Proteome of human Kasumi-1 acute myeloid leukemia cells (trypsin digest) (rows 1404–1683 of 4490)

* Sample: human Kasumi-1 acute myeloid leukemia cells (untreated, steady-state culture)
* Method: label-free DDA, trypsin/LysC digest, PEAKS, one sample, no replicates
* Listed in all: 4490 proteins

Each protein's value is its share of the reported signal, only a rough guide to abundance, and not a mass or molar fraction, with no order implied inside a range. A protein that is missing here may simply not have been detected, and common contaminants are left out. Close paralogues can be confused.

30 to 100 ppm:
gene_name,name
AARS2,"Alanine--tRNA ligase, mitochondrial"
ACAA1,"3-ketoacyl-CoA thiolase, peroxisomal"
ACADS,"Short-chain specific acyl-CoA dehydrogenase, mitochondrial"
ACOT13,Acyl-coenzyme A thioesterase 13
ACOT8,Acyl-coenzyme A thioesterase 8
ACOX1,Peroxisomal acyl-coenzyme A oxidase 1
ACSL1,Long-chain-fatty-acid--CoA ligase 1
ACSL3,Fatty acid CoA ligase Acsl3
ADI1,Acireductone dioxygenase
ADSS2,Adenylosuccinate synthetase isozyme 2
AK4,"Adenylate kinase 4, mitochondrial"
ALDH1B1,"Aldehyde dehydrogenase X, mitochondrial"
ANKRD22,Ankyrin repeat domain-containing protein 22
ANXA4,Annexin A4
ARF4,ADP-ribosylation factor 4
ARFGEF1,Brefeldin A-inhibited guanine nucleotide-exchange protein 1
ARHGAP1,Rho GTPase-activating protein 1
ARHGAP25,Rho GTPase-activating protein 25
ARL6IP5,PRA1 family protein 3
ARL8B,ADP-ribosylation factor-like protein 8B
ASAH1,Acid ceramidase
ASL,Argininosuccinate lyase
ASNS,Asparagine synthetase [glutamine-hydrolyzing]
ASPH,Aspartyl/asparaginyl beta-hydroxylase
ASPSCR1,Tether containing UBX domain for GLUT4
ATOX1,Copper transport protein ATOX1
ATP13A1,Endoplasmic reticulum transmembrane helix translocase
ATP2B1,Plasma membrane calcium-transporting ATPase 1
ATP6V1C1,V-type proton ATPase subunit C 1
ATP6V1D,V-type proton ATPase subunit D
ATP6V1G1,V-type proton ATPase subunit G 1
ATP6V1H,V-type proton ATPase subunit H
B2M,Beta-2-microglobulin
BCAT2,"Branched-chain-amino-acid aminotransferase, mitochondrial"
BID,BH3-interacting domain death agonist
BIRC6,Dual E2 ubiquitin-conjugating enzyme/E3 ubiquitin-protein ligase BIRC6
BLTP3A,Bridge-like lipid transfer protein family member 3A
BRAT1,Integrator complex assembly factor BRAT1
BRD4,Bromodomain-containing protein 4
BRIX1,Ribosome biogenesis protein BRX1 homolog
BST1,ADP-ribosyl cyclase/cyclic ADP-ribose hydrolase 2
BYSL,Bystin
CASP3,Caspase-3
CD2AP,CD2-associated protein
CDC40,Pre-mRNA-processing factor 17
CELF2,CUGBP Elav-like family member 2
CERS2,Ceramide synthase 2
CHAMP1,Chromosome alignment-maintaining phosphoprotein 1
CHMP5,Charged multivesicular body protein 5
CHTOP,Chromatin target of PRMT1 protein
CIP2A,Protein CIP2A
CIRBP,Cold-inducible RNA-binding protein
CLPP,"ATP-dependent Clp protease proteolytic subunit, mitochondrial"
COA7,Cytochrome c oxidase assembly factor 7
COIL,Coilin
CSE1L,Exportin-2
CSNK1A1,Casein kinase I isoform alpha
CSTF1,Cleavage stimulation factor subunit 1
CSTF3,Cleavage stimulation factor subunit 3
CTSB,Cathepsin B
CUL1,Cullin-1
CUL2,Cullin-2
CUL3,Cullin-3
CUL4B,Cullin-4B
DBR1,Lariat debranching enzyme
DCTD,Deoxycytidylate deaminase
DDAH2,Putative hydrolase DDAH2
DDX24,ATP-dependent RNA helicase DDX24
DDX51,ATP-dependent RNA helicase DDX51
DEF6,Differentially expressed in FDCP 6 homolog
DERA,Deoxyribose-phosphate aldolase
DNAJB12,DnaJ homolog subfamily B member 12
DPY30,Protein dpy-30 homolog
DTX3L,E3 ubiquitin-protein ligase DTX3L
DUSP23,Dual specificity protein phosphatase 23
EEF1E1,Eukaryotic translation elongation factor 1 epsilon-1
EFL1,Elongation factor-like GTPase 1
EHD1,EH domain-containing protein 1
EIF1AX,"Eukaryotic translation initiation factor 1A, X-chromosomal"
EIF2B5,Translation initiation factor eIF2B subunit epsilon
EIF4EBP1,Eukaryotic translation initiation factor 4E-binding protein 1
EIPR1,EARP and GARP complex-interacting protein 1
ELMO1,Engulfment and cell motility protein 1
EP400,E1A-binding protein p400
ERCC2,General transcription and DNA repair factor IIH helicase subunit XPD
ESF1,ESF1 homolog
EXOC4,Exocyst complex component 4
EXOSC7,Exosome complex component RRP42
FAF1,FAS-associated factor 1
FAHD2A,"Oxaloacetate tautomerase FAHD2A, mitochondrial"
FDXR,"NADPH:adrenodoxin oxidoreductase, mitochondrial"
FKBP2,Peptidyl-prolyl cis-trans isomerase FKBP2
GADD45GIP1,Large ribosomal subunit protein mL64
GAK,Cyclin-G-associated kinase
GALNT7,N-acetylgalactosaminyltransferase 7
GCAT,"2-amino-3-ketobutyrate coenzyme A ligase, mitochondrial"
GLB1,Beta-galactosidase
GLRX,Glutaredoxin-1
GMPR2,GMP reductase 2
GNB4,Guanine nucleotide-binding protein subunit beta-4
GNL1,Guanine nucleotide-binding protein-like 1
GNL2,Nucleolar GTP-binding protein 2
GOPC,Golgi-associated PDZ and coiled-coil motif-containing protein
GTF2H1,General transcription factor IIH subunit 1
GTPBP1,GTP-binding protein 1
GYPC,Glycophorin-C
H1-4,Histone H1.4
HDAC2,Histone deacetylase 2
HDHD2,Haloacid dehalogenase-like hydrolase domain-containing protein 2
HGH1,Protein HGH1 homolog
HGS,Hepatocyte growth factor-regulated tyrosine kinase substrate
HIP1R,Huntingtin-interacting protein 1-related protein
HMGB3,High mobility group protein B3
HNRNPU,Heterogeneous nuclear ribonucleoprotein U
HPCAL1,Hippocalcin-like protein 1
HSD17B11,Estradiol 17-beta-dehydrogenase 11
IGF2R,Cation-independent mannose-6-phosphate receptor
IMP3,U3 small nucleolar ribonucleoprotein protein IMP3
INSR,Insulin receptor
IREB2,Iron-responsive element-binding protein 2
IRF2BP1,Interferon regulatory factor 2-binding protein 1
ITGA9,Integrin alpha-9
KIAA1143,Uncharacterized protein KIAA1143
KIF2A,Kinesin-like protein KIF2A
KIF2C,Kinesin-like protein KIF2C
KPNA1,Importin subunit alpha-5
KPNA3,Importin subunit alpha-4
LPCAT1,Lysophosphatidylcholine acyltransferase 1
LSM1,U6 snRNA-associated Sm-like protein LSm1
LSM14A,Protein LSM14 homolog A
LSM6,U6 snRNA-associated Sm-like protein LSm6
LSM8,U6 snRNA-associated Sm-like protein LSm8
LUC7L,Putative RNA-binding protein Luc7-like 1
LXN,Latexin
LYPLA2,Acyl-protein thioesterase 2
MAD2L1,Mitotic spindle assembly checkpoint protein MAD2A
MAGT1,Dolichyl-diphosphooligosaccharide--protein glycosyltransferase subunit MAGT1
MAP2K2,Dual specificity mitogen-activated protein kinase kinase 2
MAPRE2,Microtubule-associated protein RP/EB family member 2
MCAT,"Malonyl-CoA-acyl carrier protein transacylase, mitochondrial"
MCTS1,Malignant T-cell-amplified sequence 1
MDC1,Mediator of DNA damage checkpoint protein 1
MLEC,Malectin
MMAB,Corrinoid adenosyltransferase MMAB
MRPL1,Large ribosomal subunit protein uL1m
MRPL15,Large ribosomal subunit protein uL15m
MRPL38,Large ribosomal subunit protein mL38
MRPL57,Large ribosomal subunit protein mL63
MRPS14,Small ribosomal subunit protein uS14m
MRPS17,Small ribosomal subunit protein uS17m
MRPS6,Small ribosomal subunit protein bS6m
MRPS9,Small ribosomal subunit protein uS9m
MTX1,Metaxin-1
NAXE,NAD(P)H-hydrate epimerase
NDUFA12,NADH dehydrogenase [ubiquinone] 1 alpha subcomplex subunit 12
NDUFS6,"NADH dehydrogenase [ubiquinone] iron-sulfur protein 6, mitochondrial"
NEK9,Serine/threonine-protein kinase Nek9
NELFA,Negative elongation factor A
NELFCD,Negative elongation factor C/D
NFKB1,Nuclear factor NF-kappa-B p105 subunit
NIPSNAP2,Protein NipSnap homolog 2
NLN,"Neurolysin, mitochondrial"
NOL6,Nucleolar protein 6
NOP14,Nucleolar protein 14
NPEPL1,Probable aminopeptidase NPEPL1
NRDC,Nardilysin
NSDHL,"Sterol-4-alpha-carboxylate 3-dehydrogenase, decarboxylating"
NUDCD1,NudC domain-containing protein 1
NUP62,Nuclear pore glycoprotein p62
NUTF2,Nuclear transport factor 2
OCIAD1,OCIA domain-containing protein 1
OGFR,Opioid growth factor receptor
PAK1,Serine/threonine-protein kinase PAK 1
PCYT2,Ethanolamine-phosphate cytidylyltransferase
PDK1,"[Pyruvate dehydrogenase (acetyl-transferring)] kinase isozyme 1, mitochondrial"
PGM2,Phosphopentomutase
PICALM,Phosphatidylinositol-binding clathrin assembly protein
PLAA,Phospholipase A-2-activating protein
PLD4,5'-3' exonuclease PLD4
PLPBP,Pyridoxal phosphate homeostasis protein
PLRG1,Pleiotropic regulator 1
POGLUT1,Protein O-glucosyltransferase 1
POLE3,DNA polymerase epsilon subunit 3
POLR1F,DNA-directed RNA polymerase I subunit RPA43
POLR1G,DNA-directed RNA polymerase I subunit RPA34
PPAN,Suppressor of SWI4 1 homolog
PPIG,Peptidyl-prolyl cis-trans isomerase G
PPP1CA,Serine/threonine-protein phosphatase PP1-alpha catalytic subunit
PPP1CB,Serine/threonine-protein phosphatase PP1-beta catalytic subunit
PPP1R8,Nuclear inhibitor of protein phosphatase 1
PPP4R2,Serine/threonine-protein phosphatase 4 regulatory subunit 2
PPP5C,Serine/threonine-protein phosphatase 5
PRPS1,Ribose-phosphate pyrophosphokinase 1
PTEN,"Phosphatidylinositol 3,4,5-trisphosphate 3-phosphatase and dual-specificity protein phosphatase PTEN"
PTPN1,Tyrosine-protein phosphatase non-receptor type 1
PTPN6,Tyrosine-protein phosphatase non-receptor type 6
PUS7,Pseudouridylate synthase 7 homolog
QKI,KH domain-containing RNA-binding protein QKI
RAB18,Ras-related protein Rab-18
RAB1B,Ras-related protein Rab-1B
RAB3GAP2,Rab3 GTPase-activating protein non-catalytic subunit
RAB5B,Ras-related protein Rab-5B
RAB6B,Ras-related protein Rab-6B
RAB8A,Ras-related protein Rab-8A
RABGGTA,Geranylgeranyl transferase type-2 subunit alpha
RAD21,Double-strand-break repair protein rad21 homolog
RAP1GDS1,Rap1 GTPase-GDP dissociation stimulator 1
RBM34,RNA-binding protein 34
RBMX,"RNA-binding motif protein, X chromosome"
RCSD1,CapZ-interacting protein
RDX,Radixin
REEP5,Receptor expression-enhancing protein 5
RFC1,Replication factor C subunit 1
RFC2,Replication factor C subunit 2
RIF1,Telomere-associated protein RIF1
RNASET2,Ribonuclease T2
ROCK1,Rho-associated protein kinase 1
RPP30,Ribonuclease P protein subunit p30
RRP8,Ribosomal RNA-processing protein 8
RRP9,U3 small nucleolar RNA-interacting protein 2
SAAL1,Protein SAAL1
SCML2,Sex comb on midleg-like protein 2
SDSL,Serine dehydratase-like
SEC23A,Protein transport protein Sec23A
SEC61A1,Protein transport protein Sec61 subunit alpha isoform 1
SEPTIN11,Septin-11
SF3B4,Splicing factor 3B subunit 4
SF3B5,Splicing factor 3B subunit 5
SIN3A,Paired amphipathic helix protein Sin3a
SKIC3,Superkiller complex protein 3
SKIC8,Superkiller complex protein 8
SLC16A3,Monocarboxylate transporter 4
SLC35B2,Adenosine 3'-phospho 5'-phosphosulfate transporter 1
SLC5A6,Sodium-dependent multivitamin transporter
SLC9A1,Sodium/hydrogen exchanger 1
SLTM,SAFB-like transcription modulator
SMAP,Small acidic protein
SMARCB1,SWI/SNF-related matrix-associated actin-dependent regulator of chromatin subfamily B member 1
SMNDC1,Survival of motor neuron-related-splicing factor 30
SNRPC,U1 small nuclear ribonucleoprotein C
SNX6,Sorting nexin-6
SPEN,Msx2-interacting protein
SSR4,Translocon-associated protein subunit delta
SSU72,RNA polymerase II subunit A C-terminal domain phosphatase SSU72
STAU1,Double-stranded RNA-binding protein Staufen homolog 1
STRBP,Spermatid perinuclear RNA-binding protein
STX7,Syntaxin-7
SUGP1,SURP and G-patch domain-containing protein 1
SURF6,Surfeit locus protein 6
TARDBP,TAR DNA-binding protein 43
TBCC,Tubulin-specific chaperone C
TCF25,Ribosome quality control complex subunit TCF25
THOC3,THO complex subunit 3
TM9SF4,Transmembrane 9 superfamily member 4
TMCO1,Calcium load-activated calcium channel
TNPO1,Transportin-1
TP53RK,EKC/KEOPS complex subunit TP53RK
TRMT2A,tRNA (uracil-5-)-methyltransferase homolog A
TRPV2,Transient receptor potential cation channel subfamily V member 2
TRRAP,Transformation/transcription domain-associated protein
TSC22D4,TSC22 domain family protein 4
TSNAX,Translin-associated protein X
UBA6,Ubiquitin-like modifier-activating enzyme 6
UBE2V2,Ubiquitin-conjugating enzyme E2 variant 2
UBL4A,Ubiquitin-like protein 4A
UBR5,E3 ubiquitin-protein ligase UBR5
UPF3B,Regulator of nonsense transcripts 3B
UROD,Uroporphyrinogen decarboxylase
USP36,Ubiquitin carboxyl-terminal hydrolase 36
UTP15,U3 small nucleolar RNA-associated protein 15 homolog
VPS13A,Intermembrane lipid transfer protein VPS13A
VPS33A,Vacuolar protein sorting-associated protein 33A
WDR33,pre-mRNA 3' end processing protein WDR33
WDR70,WD repeat-containing protein 70
WIPF1,WAS/WASL-interacting protein family member 1
XAB2,Pre-mRNA-splicing factor SYF1
XPOT,Exportin-T
ZMPSTE24,CAAX prenyl protease 1 homolog
ZNF706,Zinc finger protein 706
ZW10,Centromere/kinetochore protein zw10 homolog